# Bos taurus MAPK3, Mitogen-activated protein kinase [E1B8P9]

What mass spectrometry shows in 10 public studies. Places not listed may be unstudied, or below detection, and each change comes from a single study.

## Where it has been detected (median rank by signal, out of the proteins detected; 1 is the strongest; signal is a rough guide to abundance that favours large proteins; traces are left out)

  granulosa cells: no. 740 of 4100 (1 study)
  submandibular gland: no. 760 of 3100 (1 study)
  anterior pituitary: no. 1000 of 3800 (1 study)
  cerebral cortex: no. 710 of 1200 (1 study)
  kidney: no. 1800 of 5200 (1 study)
  myoblasts: no. 1700 of 4800 (1 study)
  arcuate nucleus: no. 1800 of 4300 (1 study)
  rumen epithelium: no. 1800 of 3000 (1 study)
  testis: no. 2700 of 4400 (1 study)

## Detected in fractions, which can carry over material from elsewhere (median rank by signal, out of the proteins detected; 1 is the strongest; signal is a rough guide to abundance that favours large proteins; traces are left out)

  lens cortex, insoluble fraction: no. 210 of 1200 (1 study)
  lens cortex, soluble fraction: no. 190 of 710 (1 study)

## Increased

  primary bovine myoblast lines derived from skeletal muscle and expanded in culture; conventional differentiation medium vs undifferentiated myoblasts in myoblast medium: 1.5× (n=2)